Title: Glycine max LOC100780417 (Complex III subunit 9)

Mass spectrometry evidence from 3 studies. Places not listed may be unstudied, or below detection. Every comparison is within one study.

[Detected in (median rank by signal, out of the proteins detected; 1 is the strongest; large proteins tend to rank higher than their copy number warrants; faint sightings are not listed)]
leaf: #2500 of 7200 (1 study)
alternative protein food: #2700 of 4300 (1 study)
root: #3600 of 5500 (1 study)